# Proteome of Akkermansia muciniphila ATCC BAA-835 grown on purified mucin [1-178 of 712]

Akkermansia muciniphila is an anaerobic gut bacterium that lives in the intestinal mucus layer and can use mucin glycoproteins as its sole source of carbon, nitrogen and energy, fermenting them mainly to acetate and propionate. Here the type strain was grown anaerobically in basal medium with 0.5% purified hog gastric mucin for 15 hours. Whole-cell lysates were then analysed by label-free shotgun proteomics. The study compares this reference condition with growth on human milk, whose free oligosaccharides resemble mucin glycans.

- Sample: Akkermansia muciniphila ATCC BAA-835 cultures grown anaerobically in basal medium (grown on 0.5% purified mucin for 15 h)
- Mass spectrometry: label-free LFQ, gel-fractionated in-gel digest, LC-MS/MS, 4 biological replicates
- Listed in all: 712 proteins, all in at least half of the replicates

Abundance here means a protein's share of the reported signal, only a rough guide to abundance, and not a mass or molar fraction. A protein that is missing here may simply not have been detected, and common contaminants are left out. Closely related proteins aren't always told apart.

| rank | gene name | name | abundance (%) |
| --- | --- | --- | --- |
| 1 | Amuc_1974 | Pyruvate, phosphate dikinase | 4.5 |
| 2 | rpoC | DNA-directed RNA polymerase subunit beta' | 4.5 |
| 3 | rpoB | DNA-directed RNA polymerase subunit beta | 3.9 |
| 4 | fusA | Elongation factor G | 3 |
| 5 | Amuc_0615 | Carbamoyl-phosphate synthase, large subunit | 2.7 |
| 6 | Amuc_1283 | Outer membrane autotransporter barrel domain protein | 2.5 |
| 7 | Amuc_0799 | Pyruvate-flavodoxin oxidoreductase | 2.3 |
| 8 | groEL | Chaperonin GroEL | 2.2 |
| 9 | pckG | Phosphoenolpyruvate carboxykinase | 2 |
| 10 | Amuc_0985 | Succinate dehydrogenase or fumarate reductase, flavoprotein subunit | 1.9 |
| 11 | tuf | Elongation factor Tu | 1.8 |
| 12 | Amuc_1417 | Glyceraldehyde-3-phosphate dehydrogenase, type I | 1.7 |
| 13 | pnp | Polyribonucleotide nucleotidyltransferase | 1.5 |
| 14 | Amuc_1984 | Methylmalonyl-CoA mutase | 1.5 |
| 15 | Amuc_0544 | Tetratricopeptide TPR_2 repeat protein | 1.3 |
| 16 | Amuc_1983 | Methylmalonyl-CoA mutase, large subunit | 1.2 |
| 17 | rplB | Large ribosomal subunit protein uL2 | 1.2 |
| 18 | secA | Protein translocase subunit SecA | 1.1 |
| 19 | Amuc_1903 | GGGtGRT protein | 1.1 |
| 20 | Amuc_0247 | Ribosomal protein S1 | 1.1 |
| 21 | dnaK | Chaperone protein DnaK | 1 |
| 22 | Amuc_0836 | ATP-dependent chaperone ClpB | 0.91 |
| 23 | Amuc_1970 | Ribonucleoside-diphosphate reductase, adenosylcobalamin-dependent | 0.9 |
| 24 | Amuc_0576 | Peptidase M16 domain protein | 0.87 |
| 25 | Amuc_1537 | Outer membrane autotransporter barrel domain protein | 0.85 |
| 26 | Amuc_0824 | Glycoside hydrolase family 2 TIM barrel | 0.84 |
| 27 | Amuc_0201 | Carboxyl transferase | 0.69 |
| 28 | rpsD | Small ribosomal subunit protein uS4 | 0.66 |
| 29 | Amuc_0036 | YD repeat protein | 0.64 |
| 30 | Amuc_2136 | Beta-hexosaminidase Amuc_2136 | 0.62 |
| 31 | sucC | Succinate--CoA ligase [ADP-forming] subunit beta | 0.61 |
| 32 | aspS | Aspartyl-tRNA synthetase | 0.6 |
| 33 | rpsM | Small ribosomal subunit protein uS13 | 0.57 |
| 34 | rpsC | Small ribosomal subunit protein uS3 | 0.56 |
| 35 | Amuc_1630 | Serine hydroxymethyltransferase | 0.56 |
| 36 | valS | Valyl-tRNA synthetase | 0.54 |
| 37 | pheT | Phenylalanyl-tRNA synthetase beta chain | 0.53 |
| 38 | Amuc_1918 | Beta-hydroxyacyl-(Acyl-carrier-protein) dehydratase FabZ | 0.51 |
| 39 | infB | Translation initiation factor IF-2 | 0.48 |
| 40 | rplO | Large ribosomal subunit protein uL15 | 0.48 |
| 41 | Amuc_0590 | ROK family protein | 0.47 |
| 42 | Amuc_0155 | Phosphoglucomutase/phosphomannomutase alpha/beta/alpha domain I | 0.47 |
| 43 | ileS | Isoleucyl-tRNA synthetase | 0.46 |
| 44 | pgk | Phosphoglycerate kinase | 0.46 |
| 45 | Amuc_2051 | Glutamate dehydrogenase | 0.45 |
| 46 | purH | Bifunctional purine biosynthesis protein PurH | 0.43 |
| 47 | Amuc_0530 | Transketolase | 0.43 |
| 48 | Amuc_0290 | Glycoside hydrolase family 2 sugar binding | 0.43 |
| 49 | leuS | Leucyl-tRNA synthetase | 0.4 |
| 50 | Amuc_0336 | TonB-dependent receptor | 0.4 |
| 51 | Amuc_1098 | Type II and III secretion system protein | 0.39 |
| 52 | Amuc_0059 | ATPase AAA-2 domain protein | 0.39 |
| 53 | Amuc_0534 | Phosphoribosylformylglycinamidine synthase II | 0.39 |
| 54 | rpsL | Small ribosomal subunit protein uS12 | 0.36 |
| 55 | argG | Argininosuccinate synthase | 0.36 |
| 56 | Amuc_1008 | Glycoside hydrolase family 31 | 0.36 |
| 57 | fucI | L-fucose isomerase | 0.35 |
| 58 | rplQ | Large ribosomal subunit protein bL17 | 0.34 |
| 59 | rplC | Large ribosomal subunit protein uL3 | 0.34 |
| 60 | rpsE | 30S ribosomal protein S5 | 0.33 |
| 61 | Amuc_1589 | Aminotransferase class I and II | 0.32 |
| 62 | Amuc_1101 | Cell division protein FtsA | 0.31 |
| 63 | Amuc_0077 | 2-amino-3-ketobutyrate coenzyme A ligase | 0.31 |
| 64 | rpsB | 30S ribosomal protein S2 | 0.31 |
| 65 | Amuc_0904 | Aconitate hydratase 1 | 0.31 |
| 66 | Amuc_1722 | Outer membrane autotransporter barrel domain protein | 0.3 |
| 67 | Amuc_0737 | Inosine-5-monophosphate dehydrogenase | 0.3 |
| 68 | Amuc_0584 | Outer membrane autotransporter barrel domain protein | 0.3 |
| 69 | Amuc_0172 | Verru_Chthon cassette protein A | 0.29 |
| 70 | rplS | Large ribosomal subunit protein bL19 | 0.29 |
| 71 | rpsI | 30S ribosomal protein S9 | 0.29 |
| 72 | Amuc_1732 | Threonyl-tRNA synthetase | 0.29 |
| 73 | Amuc_1543 | Formate acetyltransferase | 0.29 |
| 74 | Amuc_0242 | Pseudouridine synthase | 0.29 |
| 75 | Amuc_0673 | Elongation factor Ts | 0.29 |
| 76 | Amuc_1626 | RNA polymerase sigma factor | 0.28 |
| 77 | rplR | 50S ribosomal protein L18 | 0.28 |
| 78 | Amuc_0438 | Ribosomal protein S11 | 0.28 |
| 79 | Amuc_1686 | Beta-galactosidase | 0.28 |
| 80 | Amuc_0281 | Histone family protein DNA-binding protein | 0.27 |
| 81 | tig | Trigger factor | 0.27 |
| 82 | Amuc_0451 | Sulfatase | 0.27 |
| 83 | Amuc_0721 | Fructose-bisphosphate aldolase, class II | 0.27 |
| 84 | Amuc_1769 | Non-specific serine/threonine protein kinase | 0.27 |
| 85 | mdh | Malate dehydrogenase | 0.26 |
| 86 | Amuc_0531 | GreA/GreB family elongation factor | 0.26 |
| 87 | proS | Proline--tRNA ligase | 0.25 |
| 88 | Amuc_1704 | Uncharacterized protein | 0.25 |
| 89 | Amuc_1712 | Succinyl-CoA ligase | 0.25 |
| 90 | Amuc_0235 | Alpha-glucan phosphorylase | 0.24 |
| 91 | gcvP | Glycine dehydrogenase (decarboxylating) | 0.24 |
| 92 | Amuc_1053 | Outer membrane protein assembly complex, YaeT protein | 0.24 |
| 93 | Amuc_0025 | Tetratricopeptide TPR_2 repeat protein | 0.24 |
| 94 | rplE | 50S ribosomal protein L5 | 0.23 |
| 95 | Amuc_0898 | DNA topoisomerase III | 0.23 |
| 96 | pyrG | CTP synthase | 0.23 |
| 97 | Amuc_1599 | Uncharacterized protein | 0.23 |
| 98 | rplM | Large ribosomal subunit protein uL13 | 0.23 |
| 99 | Amuc_1412 | Uncharacterized protein | 0.23 |
| 100 | Amuc_0030 | Aminoglycoside phosphotransferase domain-containing protein | 0.23 |
| 101 | Amuc_1902 | NIF system FeS cluster assembly NifU N-terminal domain-containing protein | 0.23 |
| 102 | Amuc_0126 | Uncharacterized protein | 0.22 |
| 103 | Amuc_2144 | Hydro-lyase, Fe-S type, tartrate/fumarate subfamily, beta subunit | 0.22 |
| 104 | rplN | Large ribosomal subunit protein uL14 | 0.21 |
| 105 | rpsG | Small ribosomal subunit protein uS7 | 0.21 |
| 106 | htpG | Chaperone protein htpG | 0.21 |
| 107 | Amuc_1631 | Carboxyl-terminal protease | 0.2 |
| 108 | rplX | Large ribosomal subunit protein uL24 | 0.2 |
| 109 | Amuc_2034 | Methylmalonyl-CoA carboxytransferase | 0.19 |
| 110 | Amuc_0867 | Peptidase M42 family protein | 0.19 |
| 111 | rplA | 50S ribosomal protein L1 | 0.19 |
| 112 | rpsJ | Small ribosomal subunit protein uS10 | 0.19 |
| 113 | glnS | Glutaminyl-tRNA synthetase | 0.19 |
| 114 | Amuc_0392 | Coagulation factor 5/8 type domain protein | 0.18 |
| 115 | rplF | Large ribosomal subunit protein uL6 | 0.18 |
| 116 | alaS | Alanine--tRNA ligase | 0.18 |
| 117 | Amuc_0017 | Glycosyl hydrolase family 109 protein 1 | 0.18 |
| 118 | carB | Carbamoyl-phosphate synthase large chain | 0.18 |
| 119 | rpoA | DNA-directed RNA polymerase subunit alpha | 0.18 |
| 120 | Amuc_1611 | Ferredoxin | 0.18 |
| 121 | Amuc_1413 | Capsular exopolysaccharide family | 0.17 |
| 122 | Amuc_0705 | D-isomer specific 2-hydroxyacid dehydrogenase NAD-binding | 0.17 |
| 123 | Amuc_1120 | Glycosyl hydrolase | 0.17 |
| 124 | ilvC | Ketol-acid reductoisomerase (NADP(+)) | 0.17 |
| 125 | Amuc_0722 | GTP-binding protein TypA | 0.16 |
| 126 | rplL | Large ribosomal subunit protein bL12 | 0.16 |
| 127 | Amuc_0948 | N-acetylglucosamine-6-phosphate deacetylase | 0.16 |
| 128 | Amuc_1774 | Glycyl-tRNA synthetase | 0.16 |
| 129 | Amuc_0065 | 2-isopropylmalate synthase | 0.16 |
| 130 | Amuc_0714 | UPF0365 protein Amuc_0714 | 0.16 |
| 131 | prs | Ribose-phosphate pyrophosphokinase | 0.16 |
| 132 | pgi | Glucose-6-phosphate isomerase | 0.15 |
| 133 | Amuc_0458 | Glutamine amidotransferase class-II | 0.15 |
| 134 | Amuc_1501 | Protein-export membrane protein SecD | 0.15 |
| 135 | Amuc_0513 | Uncharacterized protein | 0.15 |
| 136 | Amuc_1507 | Malonyl CoA-acyl carrier protein transacylase | 0.14 |
| 137 | lysS | Lysyl-tRNA synthetase | 0.14 |
| 138 | Amuc_1285 | DNA gyrase subunit B | 0.14 |
| 139 | Amuc_1540 | 50S ribosomal protein L36 | 0.14 |
| 140 | rplD | 50S ribosomal protein L4 | 0.14 |
| 141 | gpmI | 2,3-bisphosphoglycerate-independent phosphoglycerate mutase | 0.13 |
| 142 | Amuc_0703 | Alanine--glyoxylate transaminase | 0.13 |
| 143 | Amuc_0541 | Ribonuclease, Rne/Rng family | 0.13 |
| 144 | Amuc_0147 | Thioredoxin domain | 0.13 |
| 145 | Amuc_0452 | DEAD/DEAH box helicase domain protein | 0.13 |
| 146 | Amuc_0581 | Diaminopimelate dehydrogenase | 0.13 |
| 147 | Amuc_0816 | DNA polymerase III, beta subunit | 0.13 |
| 148 | ftsH | ATP-dependent zinc metalloprotease FtsH | 0.13 |
| 149 | Amuc_1286 | DNA gyrase, A subunit | 0.13 |
| 150 | Amuc_0405 | Outer membrane chaperone Skp (OmpH) | 0.13 |
| 151 | rplV | Large ribosomal subunit protein uL22 | 0.13 |
| 152 | Amuc_1258 | Glutamine synthetase catalytic region | 0.13 |
| 153 | Amuc_0984 | 4Fe-4S ferredoxin iron-sulfur binding domain protein | 0.13 |
| 154 | purC | Phosphoribosylaminoimidazole-succinocarboxamide synthase | 0.13 |
| 155 | Amuc_0970 | SSS sodium solute transporter superfamily | 0.13 |
| 156 | ppk | Polyphosphate kinase | 0.13 |
| 157 | Amuc_1642 | Enoyl-[acyl-carrier-protein] reductase | 0.13 |
| 158 | Amuc_1327 | 3-oxoacyl-[acyl-carrier-protein] synthase 2 | 0.12 |
| 159 | Amuc_0872 | Acetylornithine and succinylornithine aminotransferase | 0.12 |
| 160 | Amuc_1125 | UDP-glucose 4-epimerase | 0.12 |
| 161 | rpsS | Small ribosomal subunit protein uS19 | 0.12 |
| 162 | Amuc_2167 | Oligopeptidase A | 0.12 |
| 163 | Amuc_1650 | Acetolactate synthase | 0.12 |
| 164 | Amuc_0723 | Branched-chain amino acid aminotransferase | 0.12 |
| 165 | ahcY | Adenosylhomocysteinase | 0.12 |
| 166 | Amuc_0052 | Hyalurononglucosaminidase | 0.12 |
| 167 | Amuc_1531 | Anthranilate synthase | 0.12 |
| 168 | Amuc_0660 | UDP-N-acetylmuramate/alanine ligase | 0.11 |
| 169 | Amuc_1220 | Alpha-N-acetylglucosaminidase | 0.11 |
| 170 | Amuc_1532 | Anthranilate phosphoribosyltransferase | 0.11 |
| 171 | rplI | 50S ribosomal protein L9 | 0.11 |
| 172 | rpsO | Small ribosomal subunit protein uS15 | 0.11 |
| 173 | rplJ | 50S ribosomal protein L10 | 0.11 |
| 174 | rpmB | Large ribosomal subunit protein bL28 | 0.11 |
| 175 | Amuc_1612 | NADH dehydrogenase (Quinone) | 0.11 |
| 176 | rplU | 50S ribosomal protein L21 | 0.11 |
| 177 | Amuc_2042 | Transporter, hydrophobe/amphiphile efflux-1 (HAE1) family | 0.11 |
| 178 | serS | Serine--tRNA ligase | 0.11 |

Central metabolism and the transcription and translation machinery dominate: pyruvate, phosphate dikinase, both large RNA polymerase subunits, elongation factors G and Tu, GroEL and glyceraldehyde-3-phosphate dehydrogenase. Methylmalonyl-CoA mutase subunits, succinate dehydrogenase/fumarate reductase and succinate–CoA ligase rank high, consistent with propionate production through the succinate pathway. Glycan-degrading enzymes such as the GH2 glycoside hydrolase Amuc_0824 and the β-hexosaminidase Amuc_2136 also appear among the more abundant proteins, as expected for a mucin-fed culture.